## palmitoyl-CoA hydrolase (acot7) in Danio rerio

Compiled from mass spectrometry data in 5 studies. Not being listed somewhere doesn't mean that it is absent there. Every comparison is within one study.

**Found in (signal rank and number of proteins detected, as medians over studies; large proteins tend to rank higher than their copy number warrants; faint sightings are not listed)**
  PAC2 cells — rank 590 of 6400 (1 study)
  ventricle — rank 780 of 5000 (1 study)
  atrium — rank 890 of 5300 (1 study)
  heart atrium — rank 430 of 830 (1 study)
  heart — rank 520 of 1200 (1 study)
  larval trunk — rank 4400 of 6800 (1 study)

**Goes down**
  zebrafish PAC2 embryonic cell line cultured cells; day 28 (late stationary phase) vs day 4 (early exponential phase): 3.3× (n=3)
  zebrafish PAC2 embryonic cell line cultured cells; day 18 (early stationary phase) vs day 7 (mid-exponential phase): 2× (n=3)